**Helicase (PA5347), Pseudomonas aeruginosa**

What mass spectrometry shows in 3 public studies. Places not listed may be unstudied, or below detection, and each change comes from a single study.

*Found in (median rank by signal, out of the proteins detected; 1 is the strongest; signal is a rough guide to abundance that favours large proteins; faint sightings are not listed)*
cultured cells (Pseudomonas aeruginosa with Pseudomonas phage WCHPA-P1): #1100 of 3400 (1 study)
cultured cells (Pseudomonas aeruginosa with Pseudomonas phage phiKZ): #1600 of 2700 (1 study)

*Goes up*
Pseudomonas aeruginosa clinical isolate LESB58 grown in cation-adjusted Mueller-Hinton broth | hydrogen peroxide (2 h) vs untreated 2 h control | 2.7× (n=4)